== Rattus norvegicus Zfp593, Zinc finger protein 593 ==

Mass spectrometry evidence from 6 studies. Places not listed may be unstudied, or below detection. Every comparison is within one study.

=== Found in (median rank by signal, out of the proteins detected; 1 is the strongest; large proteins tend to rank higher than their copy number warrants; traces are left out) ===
heart primordium | #2200 of 7200 (1 study)
primitive heart tube | #2700 of 7100 (1 study)
testis | #3500 of 5600 (1 study)
INS-1E cells | #6200 of 10000 (1 study)

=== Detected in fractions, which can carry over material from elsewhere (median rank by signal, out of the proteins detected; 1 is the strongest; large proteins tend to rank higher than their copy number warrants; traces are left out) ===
INS-1E cells, nucleus | #2000 of 9300 (1 study)

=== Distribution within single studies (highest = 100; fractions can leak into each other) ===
fractions of INS-1E cells: nucleus 100, membranes 13, whole 9, cytoplasm 4

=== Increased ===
hippocampus of 8.5-month-old male rats | NHE6 knockout vs wild type | 1.3x (n=7)

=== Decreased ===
rat INS-1E insulinoma cells | thapsigargin 200 nM (16 h) vs untreated | 1.4x (n=2)
rat INS-1E insulinoma cells | thapsigargin 200 nM (24 h) vs untreated | 1.4x (n=2)

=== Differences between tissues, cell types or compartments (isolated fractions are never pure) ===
femoral bone tissue of rats | defect callus with scaffold vs contralateral bone, diabetic rats, 21 days | 2.1x higher (n=4)
Rattus norvegicus INS-1E cells | nucleus vs total lysate | 9.7x higher (n=3)